Lst8 Protein LST8 homolog, Drosophila melanogaster

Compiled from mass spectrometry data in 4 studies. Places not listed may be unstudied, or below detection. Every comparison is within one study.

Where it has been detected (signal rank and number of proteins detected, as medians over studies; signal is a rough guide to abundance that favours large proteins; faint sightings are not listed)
* preblastoderm embryo extract: no. 1400 of 2500 (1 study)
* S2R+ cells: no. 1800 of 4200 (1 study)
* prepupa: no. 4600 of 6900 (1 study)

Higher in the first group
* wing imaginal discs of third-instar larvae of Drosophila melanogaster | RpS3 heterozygous mutant vs wild type | 1.5-fold (n=3)